**PE O-38:8**

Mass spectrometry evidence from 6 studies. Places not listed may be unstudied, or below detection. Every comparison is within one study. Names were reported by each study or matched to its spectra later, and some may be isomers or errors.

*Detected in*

blood plasma (Homo sapiens): 1 study
epididymal adipose tissue (Mus musculus): 1 study
cerebral cortex (Mus musculus): 1 study
liver (Mus musculus): 1 study
skeletal muscle (Mus musculus): 1 study
lung airways (Mus musculus): 1 study
heart (Mus musculus): 1 study
mPDAC1 cells (Mus musculus): 1 study
pancreatic tumor cancer cells (Mus musculus): 1 study
pancreatic cancer cells (Mus musculus): 1 study

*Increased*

lipid-depleted vs lipid-replete serum, in RPMI, in KrasG12D; Trp53-null mouse pancreatic ductal adenocarcinoma cells (mPDAC1) cultured in RPMI-1640: 2.2x (n=3)